Danio rerio pyridoxal 5'-phosphate synthase (pnpo) [A0A8M1P3D4]

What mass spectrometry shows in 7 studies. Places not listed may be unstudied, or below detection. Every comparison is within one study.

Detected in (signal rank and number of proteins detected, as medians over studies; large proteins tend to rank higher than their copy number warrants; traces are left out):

liver: rank 950 of 5200 (1 study)
PAC2 cells: rank 1600 of 6400 (1 study)
sperm: rank 1800 of 4700 (1 study)
embryo: rank 2800 of 7700 (1 study)
larva: rank 2800 of 6000 (1 study)
ventricle: rank 2600 of 5000 (1 study)
atrium: rank 2700 of 5300 (1 study)
larval trunk: rank 4500 of 6800 (1 study)